**Sag, S-arrestin, Mus musculus [P20443]**

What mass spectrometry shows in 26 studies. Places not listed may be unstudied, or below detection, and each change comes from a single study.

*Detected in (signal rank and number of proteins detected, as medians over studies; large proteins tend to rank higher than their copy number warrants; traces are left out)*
* neural retina; #10 of 6200 (2 studies, 6 to 13)
* retina; #8 of 3000 (16 studies, middle half 5 to 17)
* rod photoreceptors; #6 of 1100 (1 study)
* cone photoreceptors; #13 of 1100 (1 study)
* cornea; #360 of 1000 (2 studies, 130 to 580)
* thoracic aorta; #1700 of 7900 (1 study)
* bone marrow-derived macrophages; #3400 of 5100 (1 study)

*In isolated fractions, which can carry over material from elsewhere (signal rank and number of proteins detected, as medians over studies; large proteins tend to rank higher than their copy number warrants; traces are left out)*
* retina outer nuclear layer, outer nuclear layer; #1 of 3200 (1 study)
* retina photoreceptor segments, photoreceptor segments; #1 of 3000 (1 study)
* retina, membranes; #2 of 2600 (2 studies, 2 to 3)

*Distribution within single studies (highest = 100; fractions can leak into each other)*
* olfactory bulb 100, hippocampus 52, striatum 40, frontal cortex 35, down to cerebellum 32

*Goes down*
* rd10 retinal degeneration vs wild type, both dark-reared — retina of dark-reared C57BL/6J mice at about postnatal day 37 — 1.7x (n=4)
* rd10 retinal degeneration vs wild type — retinas of young adult C57BL/6J mice raised in the dark until P28 then in cyclic light — 4.2x (n=6)

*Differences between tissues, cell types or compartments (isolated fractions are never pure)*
* outer nuclear layer vs photoreceptor segments, in control mice — Mus musculus — 2x lower (n=6)